coq7 3-demethoxyubiquinol 3-hydroxylase in Pseudomonas putida [Q88QR1]

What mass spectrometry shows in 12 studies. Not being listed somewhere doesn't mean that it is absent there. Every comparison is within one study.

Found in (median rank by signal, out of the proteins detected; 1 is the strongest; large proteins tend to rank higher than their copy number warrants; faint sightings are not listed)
- cultured cells	rank 1000 of 2000 (11 studies, middle half 930 to 1200)

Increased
- L-malate added to D-alanine vs D-alanine alone — engineered Pseudomonas putida KT2440 strain grown in M9 minimal medium — 1.7x (n=3)
- 1 g/L isoprenol vs glucose — Pseudomonas putida KT2440 wild-type cells carrying plasmid pTE518 — 3.5x (n=2)
- 2 g/L isoprenol vs glucose — Pseudomonas putida KT2440 wild-type cells carrying plasmid pTE518 — 5.1x (n=2)
- 24 h vs 8 h in deepwell plates — Pseudomonas putida KT2440 engineered strain 2595 — 1.7x (n=3)
- 48 h vs 8 h in deepwell plates — Pseudomonas putida KT2440 engineered strain 2595 — 1.7x (n=3)
- 48 h vs 8 h in tubes — Pseudomonas putida KT2440 engineered strain 2595 — 1.8x (n=3)
- CRISPRi PP_0812+PP_0813+PP_1317 vs control strain — Pseudomonas putida KT2440 CRISPRi strains engineered for isoprenol production — 4.2x (n=3)
- 50 uM PQQ vs DMSO, start-phase culture — Pseudomonas putida KT2440 cells — 1.6x (n=4)

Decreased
- p-coumarate added to D-alanine and L-malate vs D-alanine and L-malate alone — engineered Pseudomonas putida KT2440 strain grown in M9 minimal medium — 2.3x (n=3)